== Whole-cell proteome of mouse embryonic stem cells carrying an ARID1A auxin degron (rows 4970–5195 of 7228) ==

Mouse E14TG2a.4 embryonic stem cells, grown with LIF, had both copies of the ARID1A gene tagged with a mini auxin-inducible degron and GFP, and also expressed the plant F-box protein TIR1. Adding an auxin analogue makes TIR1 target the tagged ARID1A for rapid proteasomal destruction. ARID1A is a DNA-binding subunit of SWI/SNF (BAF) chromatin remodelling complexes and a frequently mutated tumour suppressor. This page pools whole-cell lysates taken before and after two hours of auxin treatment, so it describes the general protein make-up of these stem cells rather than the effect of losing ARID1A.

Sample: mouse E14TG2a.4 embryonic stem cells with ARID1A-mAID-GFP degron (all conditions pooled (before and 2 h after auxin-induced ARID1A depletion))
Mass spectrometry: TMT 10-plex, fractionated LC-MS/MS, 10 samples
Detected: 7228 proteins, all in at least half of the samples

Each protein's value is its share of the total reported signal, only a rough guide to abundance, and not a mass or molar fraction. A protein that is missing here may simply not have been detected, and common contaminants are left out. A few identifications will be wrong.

{"symbol": "Med21", "protein id": "Q9CQ39", "description": "Mediator of RNA polymerase II transcription subunit 21", "share (ppm)": 13}
{"symbol": "Pip5k1c", "protein id": "O70161", "description": "Phosphatidylinositol 4-phosphate 5-kinase type-1 gamma", "share (ppm)": 13}
{"symbol": "Krit1", "protein id": "Q6S5J6", "description": "Krev interaction trapped protein 1", "share (ppm)": 13}
{"symbol": "Chchd1", "protein id": "Q9CQA6", "description": "Small ribosomal subunit protein mS37", "share (ppm)": 13}
{"symbol": "Q922M7", "protein id": "Q922M7", "description": "Ashwin", "share (ppm)": 13}
{"symbol": "Suv39h2", "protein id": "Q9EQQ0", "description": "Histone-lysine N-methyltransferase SUV39H2", "share (ppm)": 13}
{"symbol": "Gabpb2", "protein id": "P81069", "description": "GA-binding protein subunit beta-2", "share (ppm)": 13}
{"symbol": "Trit1", "protein id": "Q80UN9", "description": "tRNA dimethylallyltransferase", "share (ppm)": 13}
{"symbol": "Nenf", "protein id": "Q9CQ45", "description": "Neudesin", "share (ppm)": 13}
{"symbol": "Vps4a", "protein id": "Q8VEJ9", "description": "Vacuolar protein sorting-associated protein 4A", "share (ppm)": 13}
{"symbol": "Prkab2", "protein id": "Q6PAM0", "description": "5'-AMP-activated protein kinase subunit beta-2", "share (ppm)": 13}
{"symbol": "Ckmt1", "protein id": "P30275", "description": "Creatine kinase U-type, mitochondrial", "share (ppm)": 13}
{"symbol": "Becn1", "protein id": "O88597", "description": "Beclin-1", "share (ppm)": 13}
{"symbol": "Gtf2ird1", "protein id": "Q9JI57", "description": "General transcription factor II-I repeat domain-containing protein 1", "share (ppm)": 13}
{"symbol": "Pstk", "protein id": "Q8BP74", "description": "L-seryl-tRNA(Sec) kinase", "share (ppm)": 13}
{"symbol": "Slc20a2", "protein id": "Q80UP8", "description": "Sodium-dependent phosphate transporter 2", "share (ppm)": 13}
{"symbol": "Cdc7", "protein id": "Q9Z0H0", "description": "Cell division cycle 7-related protein kinase", "share (ppm)": 13}
{"symbol": "Ing3", "protein id": "Q8VEK6", "description": "Inhibitor of growth protein 3", "share (ppm)": 13}
{"symbol": "Coq3", "protein id": "Q8BMS4", "description": "Ubiquinone biosynthesis O-methyltransferase, mitochondrial", "share (ppm)": 13}
{"symbol": "Htra2", "protein id": "Q9JIY5", "description": "Serine protease HTRA2, mitochondrial", "share (ppm)": 13}
{"symbol": "Uqcc3", "protein id": "Q8K2T4", "description": "Ubiquinol-cytochrome-c reductase complex assembly factor 3", "share (ppm)": 13}
{"symbol": "Cradd", "protein id": "O88843", "description": "Death domain-containing protein CRADD", "share (ppm)": 13}
{"symbol": "Tmem41b", "protein id": "Q8K1A5", "description": "Transmembrane protein 41B", "share (ppm)": 13}
{"symbol": "Rad51ap1", "protein id": "Q8C551", "description": "RAD51-associated protein 1", "share (ppm)": 13}
{"symbol": "Cdk6", "protein id": "Q64261", "description": "Cyclin-dependent kinase 6", "share (ppm)": 13}
{"symbol": "Rtn4ip1", "protein id": "Q924D0", "description": "NAD(P)H oxidoreductase RTN4IP1, mitochondrial", "share (ppm)": 13}
{"symbol": "Prmt6", "protein id": "Q6NZB1", "description": "Protein arginine N-methyltransferase 6", "share (ppm)": 13}
{"symbol": "Rcbtb2", "protein id": "Q99LJ7", "description": "RCC1 and BTB domain-containing protein 2", "share (ppm)": 13}
{"symbol": "Tmco6", "protein id": "Q8BQX5", "description": "Transmembrane and coiled-coil domain-containing protein 6", "share (ppm)": 13}
{"symbol": "Ndufv3", "protein id": "Q8BK30", "description": "NADH dehydrogenase [ubiquinone] flavoprotein 3, mitochondrial", "share (ppm)": 13}
{"symbol": "Slc16a3", "protein id": "P57787", "description": "Monocarboxylate transporter 4", "share (ppm)": 13}
{"symbol": "Ccdc85c", "protein id": "E9Q6B2", "description": "Coiled-coil domain-containing protein 85C", "share (ppm)": 13}
{"symbol": "Prorp", "protein id": "Q8JZY4", "description": "Mitochondrial ribonuclease P catalytic subunit", "share (ppm)": 13}
{"symbol": "Txnrd2", "protein id": "Q9JLT4", "description": "Thioredoxin reductase 2, mitochondrial", "share (ppm)": 13}
{"symbol": "Sdhaf2", "protein id": "Q8C6I2", "description": "Succinate dehydrogenase assembly factor 2, mitochondrial", "share (ppm)": 13}
{"symbol": "Map2k6", "protein id": "P70236", "description": "Dual specificity mitogen-activated protein kinase kinase 6", "share (ppm)": 13}
{"symbol": "Cep63", "protein id": "Q3UPP8", "description": "Centrosomal protein of 63 kDa", "share (ppm)": 13}
{"symbol": "Aktip", "protein id": "Q64362", "description": "AKT-interacting protein", "share (ppm)": 13}
{"symbol": "Anapc10", "protein id": "Q8K2H6", "description": "Anaphase-promoting complex subunit 10", "share (ppm)": 13}
{"symbol": "Trappc5", "protein id": "Q9CQA1", "description": "Trafficking protein particle complex subunit 5", "share (ppm)": 13}
{"symbol": "Stx18", "protein id": "Q8VDS8", "description": "Syntaxin-18", "share (ppm)": 13}
{"symbol": "Cep135", "protein id": "Q6P5D4", "description": "Centrosomal protein of 135 kDa", "share (ppm)": 13}
{"symbol": "Chmp2b", "protein id": "Q8BJF9", "description": "Charged multivesicular body protein 2b", "share (ppm)": 13}
{"symbol": "Inf2", "protein id": "Q0GNC1", "description": "Inverted formin-2", "share (ppm)": 13}
{"symbol": "Crbn", "protein id": "Q8C7D2", "description": "Protein cereblon", "share (ppm)": 13}
{"symbol": "Rev1", "protein id": "Q920Q2", "description": "DNA repair protein REV1", "share (ppm)": 13}
{"symbol": "Ipmk", "protein id": "Q7TT16", "description": "Inositol polyphosphate multikinase", "share (ppm)": 13}
{"symbol": "Zfp62", "protein id": "Q8C827", "description": "Zinc finger protein 62", "share (ppm)": 13}
{"symbol": "Klhl7", "protein id": "Q8BUL5", "description": "Kelch-like protein 7", "share (ppm)": 13}
{"symbol": "Dis3l", "protein id": "Q8C0S1", "description": "DIS3-like exonuclease 1", "share (ppm)": 12}
{"symbol": "Spcs1", "protein id": "Q9D958", "description": "Signal peptidase complex subunit 1", "share (ppm)": 12}
{"symbol": "Ric8b", "protein id": "Q80XE1", "description": "Chaperone Ric-8B", "share (ppm)": 12}
{"symbol": "Wiz", "protein id": "O88286", "description": "Protein Wiz", "share (ppm)": 12}
{"symbol": "Bicd2", "protein id": "Q921C5", "description": "Protein bicaudal D homolog 2", "share (ppm)": 12}
{"symbol": "Plekhg3", "protein id": "Q4VAC9", "description": "Pleckstrin homology domain-containing family G member 3", "share (ppm)": 12}
{"symbol": "Depdc1b", "protein id": "Q8BH88", "description": "DEP domain-containing protein 1B", "share (ppm)": 12}
{"symbol": "Zscan21", "protein id": "Q07231", "description": "Zinc finger and SCAN domain-containing protein 21", "share (ppm)": 12}
{"symbol": "Wdr81", "protein id": "Q5ND34", "description": "WD repeat-containing protein 81", "share (ppm)": 12}
{"symbol": "Ubn2", "protein id": "Q80WC1", "description": "Ubinuclein-2", "share (ppm)": 12}
{"symbol": "Lrrc42", "protein id": "Q8R2U7", "description": "Leucine-rich repeat-containing protein 42", "share (ppm)": 12}
{"symbol": "Akr1b7", "protein id": "P21300", "description": "Aldo-keto reductase family 1 member B7", "share (ppm)": 12}
{"symbol": "Commd4", "protein id": "Q9CQ02", "description": "COMM domain-containing protein 4", "share (ppm)": 12}
{"symbol": "Pex16", "protein id": "Q91XC9", "description": "Peroxisomal membrane protein PEX16", "share (ppm)": 12}
{"symbol": "Dyrk1a", "protein id": "Q61214", "description": "Dual specificity tyrosine-phosphorylation-regulated kinase 1A", "share (ppm)": 12}
{"symbol": "Golph3l", "protein id": "Q8R088", "description": "Golgi phosphoprotein 3-like", "share (ppm)": 12}
{"symbol": "Siva1", "protein id": "O54926", "description": "Apoptosis regulatory protein Siva", "share (ppm)": 12}
{"symbol": "Ddx28", "protein id": "Q9CWT6", "description": "Probable ATP-dependent RNA helicase DDX28", "share (ppm)": 12}
{"symbol": "Capn5", "protein id": "O08688", "description": "Calpain-5", "share (ppm)": 12}
{"symbol": "Nkap/Nkapl", "protein id": "Q9D0F4", "description": "NF-kappa-B-activating protein", "share (ppm)": 12}
{"symbol": "Atp6v0a2", "protein id": "P15920", "description": "V-type proton ATPase 116 kDa subunit a 2", "share (ppm)": 12}
{"symbol": "Nfkb2", "protein id": "Q9WTK5", "description": "Nuclear factor NF-kappa-B p100 subunit", "share (ppm)": 12}
{"symbol": "Esrp1", "protein id": "Q3US41", "description": "Epithelial splicing regulatory protein 1", "share (ppm)": 12}
{"symbol": "Fig4", "protein id": "Q91WF7", "description": "Polyphosphoinositide phosphatase", "share (ppm)": 12}
{"symbol": "Nmnat1", "protein id": "Q9EPA7", "description": "Nicotinamide/nicotinic acid mononucleotide adenylyltransferase 1", "share (ppm)": 12}
{"symbol": "Cep57l1", "protein id": "Q8VDS7", "description": "Centrosomal protein CEP57L1", "share (ppm)": 12}
{"symbol": "Rsrc2", "protein id": "A2RTL5", "description": "Arginine/serine-rich coiled-coil protein 2", "share (ppm)": 12}
{"symbol": "Kat5", "protein id": "Q8CHK4", "description": "Histone acetyltransferase KAT5", "share (ppm)": 12}
{"symbol": "Alg5", "protein id": "Q9DB25", "description": "Dolichyl-phosphate beta-glucosyltransferase", "share (ppm)": 12}
{"symbol": "Eif2s3y", "protein id": "Q9Z0N2", "description": "Eukaryotic translation initiation factor 2 subunit 3, Y-linked", "share (ppm)": 12}
{"symbol": "Prdm15", "protein id": "E9Q8T2", "description": "PR domain zinc finger protein 15", "share (ppm)": 12}
{"symbol": "Slc35f2", "protein id": "Q7TML3", "description": "Solute carrier family 35 member F2", "share (ppm)": 12}
{"symbol": "Snta1", "protein id": "Q61234", "description": "Alpha-1-syntrophin", "share (ppm)": 12}
{"symbol": "Tes", "protein id": "P47226", "description": "Testin", "share (ppm)": 12}
{"symbol": "Akt2", "protein id": "Q60823", "description": "RAC-beta serine/threonine-protein kinase", "share (ppm)": 12}
{"symbol": "Cux1", "protein id": "P70403", "description": "Protein CASP", "share (ppm)": 12}
{"symbol": "Sfmbt2", "protein id": "Q5DTW2", "description": "Scm-like with four MBT domains protein 2", "share (ppm)": 12}
{"symbol": "Prr11", "protein id": "Q8BHE0", "description": "Proline-rich protein 11", "share (ppm)": 12}
{"symbol": "Eef1akmt4/Eef1akmt4-Ece2", "protein id": "P0DPE0", "description": "EEF1A lysine methyltransferase 4", "share (ppm)": 12}
{"symbol": "Gtf3c6", "protein id": "Q9D8P7", "description": "General transcription factor 3C polypeptide 6", "share (ppm)": 12}
{"symbol": "Gphn", "protein id": "Q8BUV3", "description": "Gephyrin", "share (ppm)": 12}
{"symbol": "D8Ertd738e", "protein id": "Q8R1F0", "description": "Leydig cell tumor 10 kDa protein homolog", "share (ppm)": 12}
{"symbol": "Nadk", "protein id": "P58058", "description": "NAD kinase", "share (ppm)": 12}
{"symbol": "Clcn5", "protein id": "Q9WVD4", "description": "H(+)/Cl(-) exchange transporter 5", "share (ppm)": 12}
{"symbol": "Meioc", "protein id": "A2AG06", "description": "Meiosis-specific coiled-coil domain-containing protein MEIOC", "share (ppm)": 12}
{"symbol": "Braf", "protein id": "P28028", "description": "Serine/threonine-protein kinase B-raf", "share (ppm)": 12}
{"symbol": "Cab39l", "protein id": "Q9DB16", "description": "Calcium-binding protein 39-like", "share (ppm)": 12}
{"symbol": "Cyth2", "protein id": "P63034", "description": "Cytohesin-2", "share (ppm)": 12}
{"symbol": "Jund", "protein id": "P15066", "description": "Transcription factor JunD", "share (ppm)": 12}
{"symbol": "Ptk2b", "protein id": "Q9QVP9", "description": "Protein-tyrosine kinase 2-beta", "share (ppm)": 12}
{"symbol": "Agfg2", "protein id": "Q80WC7", "description": "Arf-GAP domain and FG repeat-containing protein 2", "share (ppm)": 12}
{"symbol": "Rhog", "protein id": "P84096", "description": "Rho-related GTP-binding protein RhoG", "share (ppm)": 12}
{"symbol": "Gca", "protein id": "Q8VC88", "description": "Grancalcin", "share (ppm)": 12}
{"symbol": "Ripk2", "protein id": "P58801", "description": "Receptor-interacting serine/threonine-protein kinase 2", "share (ppm)": 12}
{"symbol": "Pbx2", "protein id": "O35984", "description": "Pre-B-cell leukemia transcription factor 2", "share (ppm)": 12}
{"symbol": "Pfkfb1", "protein id": "P70266", "description": "6-phosphofructo-2-kinase/fructose-2,6-bisphosphatase 1", "share (ppm)": 12}
{"symbol": "Appbp2", "protein id": "Q9DAX9", "description": "Amyloid protein-binding protein 2", "share (ppm)": 12}
{"symbol": "Rnf10", "protein id": "Q3UIW5", "description": "E3 ubiquitin-protein ligase RNF10", "share (ppm)": 12}
{"symbol": "Nudt19", "protein id": "P11930", "description": "Acyl-coenzyme A diphosphatase NUDT19", "share (ppm)": 12}
{"symbol": "Gng2", "protein id": "P63213", "description": "Guanine nucleotide-binding protein G(I)/G(S)/G(O) subunit gamma-2", "share (ppm)": 12}
{"symbol": "Ralb", "protein id": "Q9JIW9", "description": "Ras-related protein Ral-B", "share (ppm)": 12}
{"symbol": "Osbpl10", "protein id": "S4R1M9", "description": "Oxysterol-binding protein-related protein 10", "share (ppm)": 12}
{"symbol": "Yrdc", "protein id": "Q3U5F4", "description": "Threonylcarbamoyl-AMP synthase", "share (ppm)": 12}
{"symbol": "Zzef1", "protein id": "Q5SSH7", "description": "Zinc finger ZZ-type and EF-hand domain-containing protein 1", "share (ppm)": 12}
{"symbol": "Inpp5k", "protein id": "Q8C5L6", "description": "Inositol polyphosphate 5-phosphatase K", "share (ppm)": 12}
{"symbol": "Enpp4", "protein id": "Q8BTJ4", "description": "Bis(5'-adenosyl)-triphosphatase enpp4", "share (ppm)": 12}
{"symbol": "Smtn", "protein id": "Q921U8", "description": "Smoothelin", "share (ppm)": 12}
{"symbol": "Hectd3", "protein id": "Q3U487", "description": "E3 ubiquitin-protein ligase HECTD3", "share (ppm)": 12}
{"symbol": "Myd88", "protein id": "P22366", "description": "Myeloid differentiation primary response protein MyD88", "share (ppm)": 12}
{"symbol": "Tex2", "protein id": "Q6ZPJ0", "description": "Testis-expressed protein 2", "share (ppm)": 12}
{"symbol": "Ccnf", "protein id": "P51944", "description": "Cyclin-F", "share (ppm)": 12}
{"symbol": "Ndor1", "protein id": "A2AI05", "description": "NADPH-dependent diflavin oxidoreductase 1", "share (ppm)": 12}
{"symbol": "Q8K039", "protein id": "Q8K039", "description": "Uncharacterized protein KIAA1143 homolog", "share (ppm)": 12}
{"symbol": "Ofd1", "protein id": "Q80Z25", "description": "Centriole and centriolar satellite protein OFD1", "share (ppm)": 12}
{"symbol": "Tab3", "protein id": "Q571K4", "description": "TGF-beta-activated kinase 1 and MAP3K7-binding protein 3", "share (ppm)": 12}
{"symbol": "Usp45", "protein id": "Q8K387", "description": "Ubiquitin carboxyl-terminal hydrolase 45", "share (ppm)": 12}
{"symbol": "Med28", "protein id": "Q920D3", "description": "Mediator of RNA polymerase II transcription subunit 28", "share (ppm)": 12}
{"symbol": "Gen1", "protein id": "Q8BMI4", "description": "Flap endonuclease GEN homolog 1", "share (ppm)": 12}
{"symbol": "Snapc1", "protein id": "Q8K0S9", "description": "snRNA-activating protein complex subunit 1", "share (ppm)": 12}
{"symbol": "Otx2", "protein id": "P80206", "description": "Homeobox protein OTX2", "share (ppm)": 12}
{"symbol": "Ttc9c", "protein id": "Q810A3", "description": "Tetratricopeptide repeat protein 9C", "share (ppm)": 12}
{"symbol": "Chchd6", "protein id": "Q91VN4", "description": "MICOS complex subunit Mic25", "share (ppm)": 12}
{"symbol": "Tenm4", "protein id": "Q3UHK6", "description": "Teneurin-4", "share (ppm)": 12}
{"symbol": "Ggps1", "protein id": "Q9WTN0", "description": "Geranylgeranyl pyrophosphate synthase", "share (ppm)": 12}
{"symbol": "Tex9", "protein id": "Q9D845", "description": "Testis-expressed protein 9", "share (ppm)": 12}
{"symbol": "Nucb2", "protein id": "P81117", "description": "Nucleobindin-2", "share (ppm)": 12}
{"symbol": "Pxdn", "protein id": "Q3UQ28", "description": "Peroxidasin homolog", "share (ppm)": 12}
{"symbol": "Slc30a1", "protein id": "Q60738", "description": "Proton-coupled zinc antiporter SLC30A1", "share (ppm)": 12}
{"symbol": "Tubgcp5", "protein id": "Q8BKN5", "description": "Gamma-tubulin complex component 5", "share (ppm)": 12}
{"symbol": "Bcr", "protein id": "Q6PAJ1", "description": "Breakpoint cluster region protein", "share (ppm)": 12}
{"symbol": "Ggnbp2", "protein id": "Q5SV77", "description": "Gametogenetin-binding protein 2", "share (ppm)": 12}
{"symbol": "Recql5", "protein id": "Q8VID5", "description": "ATP-dependent DNA helicase Q5", "share (ppm)": 12}
{"symbol": "Trim32", "protein id": "Q8CH72", "description": "E3 ubiquitin-protein ligase TRIM32", "share (ppm)": 12}
{"symbol": "Ca13", "protein id": "Q9D6N1", "description": "Carbonic anhydrase 13", "share (ppm)": 12}
{"symbol": "Rxra", "protein id": "P28700", "description": "Retinoic acid receptor RXR-alpha", "share (ppm)": 12}
{"symbol": "Mapkapk5", "protein id": "O54992", "description": "MAP kinase-activated protein kinase 5", "share (ppm)": 12}
{"symbol": "Pars2", "protein id": "Q8CFI5", "description": "Probable proline--tRNA ligase, mitochondrial", "share (ppm)": 12}
{"symbol": "Ndufaf6", "protein id": "A2AIL4", "description": "NADH dehydrogenase (ubiquinone) complex I, assembly factor 6", "share (ppm)": 12}
{"symbol": "Comtd1", "protein id": "Q8BIG7", "description": "Catechol O-methyltransferase domain-containing protein 1", "share (ppm)": 12}
{"symbol": "Tsen15", "protein id": "Q8R3W5", "description": "tRNA-splicing endonuclease subunit Sen15", "share (ppm)": 12}
{"symbol": "Clec16a", "protein id": "Q80U30", "description": "Protein CLEC16A", "share (ppm)": 12}
{"symbol": "Col4a2", "protein id": "P08122", "description": "Collagen alpha-2(IV) chain", "share (ppm)": 12}
{"symbol": "Pcmtd1", "protein id": "P59913", "description": "Protein-L-isoaspartate O-methyltransferase domain-containing protein 1", "share (ppm)": 11}
{"symbol": "Ube2r2", "protein id": "Q6ZWZ2", "description": "Ubiquitin-conjugating enzyme E2 R2", "share (ppm)": 11}
{"symbol": "Tor2a", "protein id": "Q8R1J9", "description": "Torsin-2A", "share (ppm)": 11}
{"symbol": "Fkbpl", "protein id": "O35450", "description": "FK506-binding protein-like", "share (ppm)": 11}
{"symbol": "Setd7", "protein id": "Q8VHL1", "description": "Histone-lysine N-methyltransferase SETD7", "share (ppm)": 11}
{"symbol": "Snapc2", "protein id": "Q91XA5", "description": "snRNA-activating protein complex subunit 2", "share (ppm)": 11}
{"symbol": "Coq7", "protein id": "P97478", "description": "NADPH-dependent 3-demethoxyubiquinone 3-hydroxylase, mitochondrial", "share (ppm)": 11}
{"symbol": "Ndufaf5", "protein id": "A2APY7", "description": "Arginine-hydroxylase NDUFAF5, mitochondrial", "share (ppm)": 11}
{"symbol": "Gpam", "protein id": "Q61586", "description": "Glycerol-3-phosphate acyltransferase 1, mitochondrial", "share (ppm)": 11}
{"symbol": "Angel2", "protein id": "Q8K1C0", "description": "Protein angel homolog 2", "share (ppm)": 11}
{"symbol": "Tmem147", "protein id": "Q9CQG6", "description": "BOS complex subunit TMEM147", "share (ppm)": 11}
{"symbol": "Fbxo28", "protein id": "Q8BIG4", "description": "F-box only protein 28", "share (ppm)": 11}
{"symbol": "Nr2c2ap", "protein id": "Q3TV70", "description": "Nuclear receptor 2C2-associated protein", "share (ppm)": 11}
{"symbol": "Uck1", "protein id": "P52623", "description": "Uridine-cytidine kinase 1", "share (ppm)": 11}
{"symbol": "Eme1", "protein id": "Q8BJW7", "description": "Structure-specific endonuclease subunit EME1", "share (ppm)": 11}
{"symbol": "Chrac1", "protein id": "Q9JKP8", "description": "Chromatin accessibility complex protein 1", "share (ppm)": 11}
{"symbol": "Gdpgp1", "protein id": "Q3TLS3", "description": "GDP-D-glucose phosphorylase 1", "share (ppm)": 11}
{"symbol": "Gpx8", "protein id": "Q9D7B7", "description": "Probable glutathione peroxidase 8", "share (ppm)": 11}
{"symbol": "Lpgat1", "protein id": "Q91YX5", "description": "Acyl-CoA:lysophosphatidylglycerol acyltransferase 1", "share (ppm)": 11}
{"symbol": "Atp1b2", "protein id": "P14231", "description": "Sodium/potassium-transporting ATPase subunit beta-2", "share (ppm)": 11}
{"symbol": "Ptcd1", "protein id": "Q8C2E4", "description": "Pentatricopeptide repeat-containing protein 1, mitochondrial", "share (ppm)": 11}
{"symbol": "Rex1bd", "protein id": "Q9CYZ6", "description": "Required for excision 1-B domain-containing protein", "share (ppm)": 11}
{"symbol": "Ubl3", "protein id": "Q9Z2M6", "description": "Ubiquitin-like protein 3", "share (ppm)": 11}
{"symbol": "Ppp1r13b", "protein id": "Q62415", "description": "Apoptosis-stimulating of p53 protein 1", "share (ppm)": 11}
{"symbol": "Chchd4", "protein id": "Q8VEA4", "description": "Mitochondrial intermembrane space import and assembly protein 40", "share (ppm)": 11}
{"symbol": "Ube2a", "protein id": "Q9Z255", "description": "Ubiquitin-conjugating enzyme E2 A", "share (ppm)": 11}
{"symbol": "Dnajc1", "protein id": "Q61712", "description": "DnaJ homolog subfamily C member 1", "share (ppm)": 11}
{"symbol": "Tprg1l", "protein id": "Q9DBS2", "description": "Tumor protein p63-regulated gene 1-like protein", "share (ppm)": 11}
{"symbol": "Alms1", "protein id": "Q8K4E0", "description": "Centrosome-associated protein ALMS1", "share (ppm)": 11}
{"symbol": "Zswim8", "protein id": "Q3UHH1", "description": "Zinc finger SWIM domain-containing protein 8", "share (ppm)": 11}
{"symbol": "Smcr8", "protein id": "Q3UMB5", "description": "Guanine nucleotide exchange protein SMCR8", "share (ppm)": 11}
{"symbol": "Tm7sf3", "protein id": "Q9CRG1", "description": "Transmembrane 7 superfamily member 3", "share (ppm)": 11}
{"symbol": "Fam168a", "protein id": "Q8BGZ2", "description": "Protein FAM168A", "share (ppm)": 11}
{"symbol": "Cib1", "protein id": "Q9Z0F4", "description": "Calcium and integrin-binding protein 1", "share (ppm)": 11}
{"symbol": "Ank2", "protein id": "Q8C8R3", "description": "Ankyrin-2", "share (ppm)": 11}
{"symbol": "Chd6", "protein id": "A3KFM7", "description": "Chromodomain-helicase-DNA-binding protein 6", "share (ppm)": 11}
{"symbol": "Ccdc91", "protein id": "Q9D8L5", "description": "Coiled-coil domain-containing protein 91", "share (ppm)": 11}
{"symbol": "Bola1", "protein id": "Q9D8S9", "description": "BolA-like protein 1", "share (ppm)": 11}
{"symbol": "Tbc1d22a", "protein id": "Q8R5A6", "description": "TBC1 domain family member 22A", "share (ppm)": 11}
{"symbol": "Atp6ap1", "protein id": "Q9R1Q9", "description": "V-type proton ATPase subunit S1", "share (ppm)": 11}
{"symbol": "Arl6ip6", "protein id": "Q8BH07", "description": "ADP-ribosylation factor-like protein 6-interacting protein 6", "share (ppm)": 11}
{"symbol": "Uckl1", "protein id": "Q91YL3", "description": "Uridine-cytidine kinase-like 1", "share (ppm)": 11}
{"symbol": "Rbp1", "protein id": "Q00915", "description": "Retinol-binding protein 1", "share (ppm)": 11}
{"symbol": "Mtch1", "protein id": "Q791T5", "description": "Mitochondrial carrier homolog 1", "share (ppm)": 11}
{"symbol": "Tprkb", "protein id": "Q8QZZ7", "description": "EKC/KEOPS complex subunit Tprkb", "share (ppm)": 11}
{"symbol": "Sap30l", "protein id": "Q5SQF8", "description": "Histone deacetylase complex subunit SAP30L", "share (ppm)": 11}
{"symbol": "Ankrd46", "protein id": "Q8BTZ5", "description": "Ankyrin repeat domain-containing protein 46", "share (ppm)": 11}
{"symbol": "Polr3g", "protein id": "Q6NXY9", "description": "DNA-directed RNA polymerase III subunit RPC7", "share (ppm)": 11}
{"symbol": "Cmc2", "protein id": "Q8K199", "description": "COX assembly mitochondrial protein 2 homolog", "share (ppm)": 11}
{"symbol": "Bltp1", "protein id": "A2AAE1", "description": "Bridge-like lipid transfer protein family member 1", "share (ppm)": 11}
{"symbol": "Q6PIU9", "protein id": "Q6PIU9", "description": "Uncharacterized protein FLJ45252 homolog", "share (ppm)": 11}
{"symbol": "Mterf4", "protein id": "Q8BVN4", "description": "Transcription termination factor 4, mitochondrial", "share (ppm)": 11}
{"symbol": "Mcm8", "protein id": "Q9CWV1", "description": "DNA helicase MCM8", "share (ppm)": 11}
{"symbol": "Coq4", "protein id": "Q8BGB8", "description": "Ubiquinone biosynthesis protein COQ4 homolog, mitochondrial", "share (ppm)": 11}
{"symbol": "Abcb8", "protein id": "Q9CXJ4", "description": "Mitochondrial potassium channel ATP-binding subunit", "share (ppm)": 11}
{"symbol": "Ano6", "protein id": "Q6P9J9", "description": "Anoctamin-6", "share (ppm)": 11}
{"symbol": "Dad1", "protein id": "P61804", "description": "Dolichyl-diphosphooligosaccharide--protein glycosyltransferase subunit DAD1", "share (ppm)": 11}
{"symbol": "Atxn7l3b", "protein id": "Q3UD01", "description": "Ataxin-7-like protein 3B", "share (ppm)": 11}
{"symbol": "Rtn3", "protein id": "Q9ES97", "description": "Reticulon-3", "share (ppm)": 11}
{"symbol": "Ncoa6", "protein id": "Q9JL19", "description": "Nuclear receptor coactivator 6", "share (ppm)": 11}
{"symbol": "Cnnm3", "protein id": "Q32NY4", "description": "Metal transporter CNNM3", "share (ppm)": 11}
{"symbol": "Palm", "protein id": "Q9Z0P4", "description": "Paralemmin-1", "share (ppm)": 11}
{"symbol": "Pus7l", "protein id": "Q8CE46", "description": "Pseudouridylate synthase PUS7L", "share (ppm)": 11}
{"symbol": "Dym", "protein id": "Q8CHY3", "description": "Dymeclin", "share (ppm)": 11}
{"symbol": "Foxd3", "protein id": "Q61060", "description": "Forkhead box protein D3", "share (ppm)": 11}
{"symbol": "Coq8a", "protein id": "Q60936", "description": "Atypical kinase COQ8A, mitochondrial", "share (ppm)": 11}
{"symbol": "Dhx34", "protein id": "Q9DBV3", "description": "Probable ATP-dependent RNA helicase DHX34", "share (ppm)": 11}
{"symbol": "Rap2b", "protein id": "P61226", "description": "Ras-related protein Rap-2b", "share (ppm)": 11}
{"symbol": "Pyroxd1", "protein id": "Q3TMV7", "description": "Pyridine nucleotide-disulfide oxidoreductase domain-containing protein 1", "share (ppm)": 11}
{"symbol": "Tmed1", "protein id": "Q3V009", "description": "Transmembrane emp24 domain-containing protein 1", "share (ppm)": 11}
{"symbol": "Kyat1", "protein id": "Q8BTY1", "description": "Kynurenine--oxoglutarate transaminase 1", "share (ppm)": 11}
{"symbol": "Serinc3", "protein id": "Q9QZI9", "description": "Serine incorporator 3", "share (ppm)": 11}
{"symbol": "Gng7", "protein id": "Q61016", "description": "Guanine nucleotide-binding protein G(I)/G(S)/G(O) subunit gamma-7", "share (ppm)": 11}
{"symbol": "Vmp1", "protein id": "Q99KU0", "description": "Vacuole membrane protein 1", "share (ppm)": 11}
{"symbol": "Usp1", "protein id": "Q8BJQ2", "description": "Ubiquitin carboxyl-terminal hydrolase 1", "share (ppm)": 11}